Hordeum vulgare A0A287TGY1 – Uncharacterized protein

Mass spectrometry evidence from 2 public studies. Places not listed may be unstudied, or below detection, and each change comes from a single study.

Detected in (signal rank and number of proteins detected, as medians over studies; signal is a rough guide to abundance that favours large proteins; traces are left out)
- root tip — #530 of 3900 (1 study)
- shoot — #360 of 1800 (1 study)
- root — #390 of 1900 (1 study)

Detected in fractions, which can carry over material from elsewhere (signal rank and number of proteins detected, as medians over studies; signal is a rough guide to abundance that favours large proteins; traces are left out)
- root tip, chromosomes — #260 of 3400 (1 study)
- root tip, chromosome-depleted fraction — #390 of 4200 (1 study)